# CADM3 (Cell adhesion molecule 3), Bos taurus

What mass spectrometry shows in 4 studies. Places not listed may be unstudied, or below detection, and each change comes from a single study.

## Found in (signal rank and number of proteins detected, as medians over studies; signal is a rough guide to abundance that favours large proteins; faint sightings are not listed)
- cerebral cortex | rank 270 of 1200 (1 study)
- arcuate nucleus | rank 730 of 4300 (1 study)

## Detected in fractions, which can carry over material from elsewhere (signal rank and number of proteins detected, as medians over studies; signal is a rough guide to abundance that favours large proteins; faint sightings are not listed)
- rod outer segments, membranes | rank 320 of 2900 (1 study)

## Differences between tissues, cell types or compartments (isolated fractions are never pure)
- outer cortex region 2 vs inner cortex, in insoluble fraction of lens cortex fiber cells from bovine lenses: 2.6× higher (n=4)